615K1.1 Coatomer subunit alpha in Hordeum vulgare

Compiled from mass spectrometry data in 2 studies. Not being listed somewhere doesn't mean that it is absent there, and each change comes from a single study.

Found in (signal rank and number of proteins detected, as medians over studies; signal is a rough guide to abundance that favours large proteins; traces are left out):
  root: rank 280 of 1900 (1 study)
  root tip: rank 450 of 3900 (1 study)
  shoot: rank 420 of 1800 (1 study)

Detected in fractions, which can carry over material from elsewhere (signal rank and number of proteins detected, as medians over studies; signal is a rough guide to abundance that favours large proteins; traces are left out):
  root tip, chromosomes: rank 220 of 3400 (1 study)
  root tip, chromosome-depleted fraction: rank 250 of 4200 (1 study)